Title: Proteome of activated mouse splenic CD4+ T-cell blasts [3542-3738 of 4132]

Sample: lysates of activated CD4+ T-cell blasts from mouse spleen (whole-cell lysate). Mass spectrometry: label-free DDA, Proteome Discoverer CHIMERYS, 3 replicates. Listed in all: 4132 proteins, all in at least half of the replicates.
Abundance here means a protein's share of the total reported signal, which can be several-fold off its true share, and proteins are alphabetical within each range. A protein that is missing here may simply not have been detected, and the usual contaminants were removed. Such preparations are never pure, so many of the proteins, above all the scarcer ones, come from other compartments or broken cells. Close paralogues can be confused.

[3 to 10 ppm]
• Acbd3 Golgi resident protein GCP60: annotated in: Golgi and mitochondrion
• Acsf3 Malonate--CoA ligase ACSF3, mitochondrial: annotated in: mitochondrion
• Acsl3 Fatty acid CoA ligase Acsl3: annotated in: mitochondrion and peroxisome
• Adam17 Disintegrin and metalloproteinase domain-containing protein 17: annotated in: cell membrane and secreted
• Aldh5a1 Succinate-semialdehyde dehydrogenase, mitochondrial: annotated in: mitochondrion
• Ambra1 Activating molecule in BECN1-regulated autophagy protein 1: annotated in: endoplasmic reticulum and cytoplasm
• Ap1s2 AP-1 complex subunit sigma-2: annotated in: Golgi and cytoplasmic vesicle membrane
• Arfgef1 Brefeldin A-inhibited guanine nucleotide-exchange protein 1: annotated in: cytoplasm and perinuclear region
• Arvcf Splicing regulator ARVCF: annotated in: cell junction and adherens junction
• Arxes2 Adipocyte-related X-chromosome expressed sequence 2: annotated in: endoplasmic reticulum
• Asap1 Arf-GAP with SH3 domain, ANK repeat and PH domain-containing protein 1: annotated in: cytoplasm and membrane
• Atp6ap2 Renin receptor: annotated in: endoplasmic reticulum and lysosome
• Bag1 BAG family molecular chaperone regulator 1: annotated in: nucleus and cytoplasm
• Bckdk Branched-chain alpha-ketoacid dehydrogenase kinase: annotated in: mitochondrion
• Bcl2l11 Bcl-2-like protein 11: annotated in: membrane and mitochondrion
• Bcl2l13 Bcl-2-like protein 13: annotated in: mitochondrion
• Bpnt1 3'(2'),5'-bisphosphate nucleotidase 1
• Brd9 Bromodomain-containing protein 9: annotated in: nucleus
• Calhm6 Calcium homeostasis modulator protein 6: annotated in: cell membrane
• Ccdc9 Coiled-coil domain-containing protein 9
• Cd101 Immunoglobulin superfamily member 2: annotated in: membrane
• Cd244 Natural killer cell receptor 2B4: annotated in: membrane and cell membrane
• Cd274 Programmed cell death 1 ligand 1: annotated in: cell membrane and early endosome membrane
• Cd38 ADP-ribosyl cyclase/cyclic ADP-ribose hydrolase 1: annotated in: membrane
• Cd63 CD63 antigen: annotated in: cell membrane and lysosome
• Cemip2 Cell surface hyaluronidase: annotated in: cell membrane
• Cenpa Histone H3-like centromeric protein A: annotated in: nucleus and chromosome
• Cfl2 Cofilin-2: annotated in: nucleus and cytoplasm
• Chchd2 Coiled-coil-helix-coiled-coil-helix domain-containing protein 2: annotated in: nucleus and mitochondrion
• Chsy1 Chondroitin sulfate synthase 1: annotated in: Golgi and secreted
• Clec2d C-type lectin domain family 2 member D: annotated in: cell membrane
• Cnot10 CCR4-NOT transcription complex subunit 10: annotated in: cytoplasm and nucleus
• Cnot7 CCR4-NOT transcription complex subunit 7: annotated in: nucleus and cytoplasm
• Cog4 Conserved oligomeric Golgi complex subunit 4: annotated in: cytoplasm and cytosol
• Cox6a1 Cytochrome c oxidase subunit 6A1, mitochondrial: annotated in: mitochondrion
• Creld2 Protein disulfide isomerase Creld2: annotated in: endoplasmic reticulum
• Crk Adapter molecule crk: annotated in: cytoplasm and cell membrane
• Csnk1d Casein kinase I isoform delta: annotated in: cytoplasm and nucleus
• Cyb5r4 Cytochrome b5 reductase 4: annotated in: endoplasmic reticulum
• Dag1 Dystroglycan 1: annotated in: secreted and extracellular space
• Dbt Lipoamide acyltransferase component of branched-chain alpha-keto acid dehydrogenase complex, mitochondrial: annotated in: mitochondrion
• Des Desmin: annotated in: cytoplasm and myofibril
• Dguok Deoxyguanosine kinase, mitochondrial: annotated in: mitochondrion and cytoplasm
• Diaph3 Protein diaphanous homolog 3: annotated in: cytoplasm and nucleus
• Dync1li2 Cytoplasmic dynein 1 light intermediate chain 2: annotated in: cytoplasm and cytoskeleton
• Ehmt1 Histone-lysine N-methyltransferase EHMT1: annotated in: nucleus and chromosome
• Eif4e2 Eukaryotic translation initiation factor 4E type 2: annotated in: cytoplasm and p-body
• Eipr1 EARP and GARP complex-interacting protein 1: annotated in: Golgi
• Ell RNA polymerase II elongation factor ELL: annotated in: nucleus and cajal body
• Eloa Elongin-A: annotated in: nucleus
• Entpd6 Ectonucleoside triphosphate diphosphohydrolase 6: annotated in: Golgi and secreted
• Eps8 Epidermal growth factor receptor kinase substrate 8: annotated in: cytoplasm and cell cortex
• Evi2b Protein EVI2B: annotated in: membrane
• Faim Fas apoptotic inhibitory molecule 1: annotated in: cytoplasm
• Fam193a Protein FAM193A
• Fam91a1 Protein FAM91A1: annotated in: Golgi and cytoplasmic vesicle
• Fanci Fanconi anemia group I protein homolog: annotated in: nucleus and cytoplasm
• Fmnl3 Formin-like protein 3: annotated in: cytoplasm and cell membrane
• Fut8 Alpha-(1,6)-fucosyltransferase: annotated in: Golgi
• Galns N-acetylgalactosamine-6-sulfatase: annotated in: lysosome
• Gfi1 Zinc finger protein Gfi-1: annotated in: nucleus
• Ggt1 Glutathione hydrolase 1 proenzyme: annotated in: cell membrane
• Gins3 DNA replication complex GINS protein PSF3: annotated in: nucleus and chromosome
• Glmp Glycosylated lysosomal membrane protein: annotated in: lysosome
• Gpr171 G-protein coupled receptor 171: annotated in: cell membrane
• Grcc10 Protein C10: annotated in: cytoplasm
• Gripap1 GRIP1-associated protein 1: annotated in: early endosome membrane and recycling endosome membrane
• H2-Ab1 H-2 class II histocompatibility antigen, A beta chain: annotated in: membrane
• Hectd3 E3 ubiquitin-protein ligase HECTD3: annotated in: cytoplasm and perinuclear region
• Heg1 Protein HEG homolog 1: annotated in: cell membrane and cell junction
• Helz2 3'-5' exoribonuclease HELZ2: annotated in: cytoplasm
• Hira Protein HIRA: annotated in: nucleus and pml body
• Il7r Interleukin-7 receptor subunit alpha: annotated in: membrane
• Ino80 Chromatin-remodeling ATPase INO80: annotated in: cytoplasm and nucleus
• Ints15 Integrator complex subunit 15: annotated in: nucleus and chromosome
• Ipo8 Importin-8: annotated in: cytoplasm and nucleus
• Irak4 Interleukin-1 receptor-associated kinase 4: annotated in: cytoplasm
• Isca2 Iron-sulfur cluster assembly 2 homolog, mitochondrial: annotated in: mitochondrion
• Isoc2a Isochorismatase domain-containing protein 2A: annotated in: cytoplasm and nucleus
• Jade2 E3 ubiquitin-protein ligase Jade-2
• Junb Transcription factor JunB: annotated in: nucleus
• Kat8 Histone acetyltransferase KAT8: annotated in: nucleus and chromosome
• Kif20b Kinesin-like protein KIF20B: annotated in: nucleus and cytoplasm
• Klc2 Kinesin light chain 2: annotated in: cytoplasm and cytoskeleton
• Kti12 Protein KTI12 homolog
• Lclat1 Lysocardiolipin acyltransferase 1: annotated in: endoplasmic reticulum
• Lrch1 Leucine-rich repeat and calponin homology domain-containing protein 1: annotated in: cytoplasm
• Ltb4r Leukotriene B4 receptor 1: annotated in: cell membrane
• Luzp1 Leucine zipper protein 1: annotated in: cytoplasm and cytoskeleton
• Maff Transcription factor MafF: annotated in: nucleus
• Mcm10 Protein MCM10 homolog: annotated in: nucleus
• Mdc1 Mediator of DNA damage checkpoint protein 1: annotated in: nucleus and chromosome
• Med1 Mediator of RNA polymerase II transcription subunit 1: annotated in: nucleus
• Med24 Mediator of RNA polymerase II transcription subunit 24: annotated in: nucleus
• Men1 Menin: annotated in: nucleus
• Mettl26 Methyltransferase-like 26
• Mfn2 Mitofusin-2: annotated in: mitochondrion
• Mfsd10 Major facilitator superfamily domain-containing protein 10: annotated in: nucleus and cell membrane
• Micu1 Calcium uptake protein 1, mitochondrial: annotated in: mitochondrion
• Mink1 Misshapen-like kinase 1: annotated in: cytoplasm and postsynaptic density
• Mon2 Protein MON2 homolog: annotated in: early endosome membrane
• Mrpl16 Large ribosomal subunit protein uL16m: annotated in: mitochondrion
• Mrps35 Small ribosomal subunit protein mS35: annotated in: mitochondrion
• Mycbp2 E3 ubiquitin-protein ligase MYCBP2: annotated in: nucleus and cell projection
• Ncaph2 Condensin-2 complex subunit H2: annotated in: nucleus
• Nckap1 Nck-associated protein 1: annotated in: cell membrane and cell projection
• Nde1 Nuclear distribution protein nudE homolog 1: annotated in: cytoplasm and cytoskeleton
• Ndufb9 NADH dehydrogenase [ubiquinone] 1 beta subcomplex subunit 9: annotated in: mitochondrion
• Ndufs6 NADH dehydrogenase [ubiquinone] iron-sulfur protein 6, mitochondrial: annotated in: mitochondrion
• Nt5c3a Cytosolic 5'-nucleotidase 3A: annotated in: cytoplasm
• Nudt4 Diphosphoinositol polyphosphate phosphohydrolase 2: annotated in: cytoplasm
• Orc5 Origin recognition complex subunit 5: annotated in: nucleus and chromosome
• Orc6 Origin recognition complex subunit 6: annotated in: nucleus
• Pcf11 Pre-mRNA cleavage complex 2 protein Pcf11: annotated in: nucleus
• Pecam1 Platelet endothelial cell adhesion molecule: annotated in: cell membrane and membrane raft
• Peli1 E3 ubiquitin-protein ligase pellino homolog 1: annotated in: chromosome
• Pip4k2c Phosphatidylinositol 5-phosphate 4-kinase type-2 gamma: annotated in: endoplasmic reticulum and cytoplasm
• Pithd1 PITH domain-containing protein 1: annotated in: cytoplasm
• Polr2i DNA-directed RNA polymerase II subunit RPB9: annotated in: nucleus and nucleolus
• Polr2j DNA-directed RNA polymerase II subunit RPB11: annotated in: nucleus
• Pop4 Ribonuclease P protein subunit p29: annotated in: nucleus and nucleolus
• Ppp1r12c Protein phosphatase 1 regulatory subunit 12C: annotated in: cytoplasm and cytoskeleton
• Ppp3cc Serine/threonine-protein phosphatase 2B catalytic subunit gamma isoform: annotated in: mitochondrion
• Ppp4r3b Serine/threonine-protein phosphatase 4 regulatory subunit 3B: annotated in: cytoplasm and cytoskeleton
• Prkdc DNA-dependent protein kinase catalytic subunit: annotated in: nucleus and nucleolus
• Psme3ip1 PSME3-interacting protein: annotated in: nucleus
• Ptcd2 Pentatricopeptide repeat-containing protein 2, mitochondrial: annotated in: mitochondrion
• Pxk PX domain-containing protein kinase-like protein: annotated in: cytoplasm and cell membrane
• Qki KH domain-containing RNA-binding protein QKI: annotated in: cytoplasm and nucleus
• Qtrt1 Queuine tRNA-ribosyltransferase catalytic subunit 1: annotated in: cytoplasm and mitochondrion
• Rab11fip1 Rab11 family-interacting protein 1: annotated in: recycling endosome and cytoplasmic vesicle
• Rab22a Ras-related protein Rab-22A: annotated in: endosome membrane and cell membrane
• Rab33b Ras-related protein Rab-33B: annotated in: Golgi and preautophagosomal structure membrane
• Rab5b Ras-related protein Rab-5B: annotated in: cell membrane and early endosome membrane
• Rbm5 RNA-binding protein 5: annotated in: nucleus
• Rer1 Protein RER1: annotated in: Golgi
• Rgcc Regulator of cell cycle RGCC: annotated in: cytoplasm and nucleus
• Rgs10 Regulator of G-protein signaling 10: annotated in: cytoplasm and cytosol
• Rgs3 Regulator of G-protein signaling 3: annotated in: cytoplasm and cell membrane
• Rmnd5a E3 ubiquitin-protein ligase RMND5A: annotated in: nucleus and nucleoplasm
• Rmp24 UPF0711 protein C18orf21 homolog
• Rock2 Rho-associated protein kinase 2: annotated in: cytoplasm and cell membrane
• Rprd2 Regulation of nuclear pre-mRNA domain-containing protein 2
• Rps19bp1 Active regulator of SIRT1: annotated in: nucleus and nucleolus
• Rufy3 Protein RUFY3: annotated in: cytoplasm and endomembrane system
• Scamp2 Secretory carrier-associated membrane protein 2: annotated in: Golgi and recycling endosome membrane
• Sec14l1 SEC14-like protein 1: annotated in: cytoplasm and Golgi
• Selenot Thioredoxin reductase-like selenoprotein T: annotated in: endoplasmic reticulum
• Sergef Secretion-regulating guanine nucleotide exchange factor: annotated in: cytoplasm and nucleus
• Sigirr Single Ig IL-1-related receptor: annotated in: membrane
• Slc20a1 Sodium-dependent phosphate transporter 1: annotated in: cell membrane
• Slc25a13 Electrogenic aspartate/glutamate antiporter SLC25A13, mitochondrial: annotated in: mitochondrion
• Slc39a6 Zinc transporter ZIP6: annotated in: cell membrane and cell projection
• Smap2 Stromal membrane-associated protein 2: annotated in: cytoplasm
• Smarcad1 SWI/SNF-related matrix-associated actin-dependent regulator of chromatin subfamily A containing DEAD/H box 1: annotated in: nucleus and chromosome
• Smndc1 Survival of motor neuron-related-splicing factor 30: annotated in: nucleus and cajal body
• Smyd3 Histone-lysine N-methyltransferase SMYD3: annotated in: cytoplasm and nucleus
• Smyd5 Protein-lysine N-trimethyltransferase SMYD5: annotated in: cytoplasm
• Snrnp35 U11/U12 small nuclear ribonucleoprotein 35 kDa protein: annotated in: nucleus
• Soat1 Sterol O-acyltransferase 1: annotated in: endoplasmic reticulum
• Spag7 Sperm-associated antigen 7: annotated in: nucleus
• Spout1 28S rRNA (uridine-N(3))-methyltransferase: annotated in: cytoplasm and cytoskeleton
• Srxn1 Sulfiredoxin-1: annotated in: cytoplasm
• Strip1 Striatin-interacting protein 1: annotated in: cytoplasm
• Strn4 Striatin-4: annotated in: cytoplasm and membrane
• Stx12 Syntaxin-12: annotated in: endosome membrane and Golgi
• Stx16 Syntaxin-16: annotated in: Golgi
• Suds3 Sin3 histone deacetylase corepressor complex component SDS3: annotated in: nucleus
• Supv3l1 ATP-dependent RNA helicase SUPV3L1, mitochondrial: annotated in: nucleus and mitochondrion
• Surf2 Surfeit locus protein 2
• Swap70 Switch-associated protein 70: annotated in: cytoplasm and cell membrane
• Tab1 TGF-beta-activated kinase 1 and MAP3K7-binding protein 1: annotated in: cytoplasm and cytosol
• Tax1bp1 Tax1-binding protein 1 homolog: annotated in: cytoplasm and mitochondrion
• Tbc1d17 TBC1 domain family member 17: annotated in: cytoplasmic vesicle and autophagosome
• Tbp TATA-box-binding protein: annotated in: nucleus
• Tm9sf1 Transmembrane 9 superfamily member 1: annotated in: lysosome and cytoplasmic vesicle
• Tmem131 Transmembrane protein 131: annotated in: membrane
• Tmlhe Trimethyllysine dioxygenase, mitochondrial: annotated in: mitochondrion
• Tmx2 Thioredoxin-related transmembrane protein 2: annotated in: endoplasmic reticulum and mitochondrion
• Tnf Tumor necrosis factor: annotated in: cell membrane and membrane
• Tprkb EKC/KEOPS complex subunit Tprkb: annotated in: cytoplasm and cytosol
• Traf5 TNF receptor-associated factor 5: annotated in: cytoplasm and cytosol
• Trappc11 Trafficking protein particle complex subunit 11: annotated in: Golgi
• Trappc9 Trafficking protein particle complex subunit 9: annotated in: Golgi and endoplasmic reticulum
• Tspan3 Tetraspanin-3: annotated in: membrane
• Ttc27 Tetratricopeptide repeat protein 27
• Ttc33 Tetratricopeptide repeat protein 33
• Uap1 UDP-N-acetylhexosamine pyrophosphorylase: annotated in: cytoplasm and cytosol
• Ube2b Ubiquitin-conjugating enzyme E2 B: annotated in: cell membrane and nucleus
• Ubqln2 Ubiquilin-2: annotated in: cytoplasm and nucleus
• Usp36 Ubiquitin carboxyl-terminal hydrolase 36: annotated in: nucleus and nucleolus
• Uxt Protein UXT: annotated in: cytoplasm and nucleus
• Wdr48 WD repeat-containing protein 48: annotated in: nucleus and cytoplasm
• Wdr55 WD repeat-containing protein 55: annotated in: nucleus and nucleolus
• Wdr70 WD repeat-containing protein 70
• Xylt2 Xylosyltransferase 2: annotated in: Golgi and secreted
• Zfx Zinc finger X-chromosomal protein: annotated in: nucleus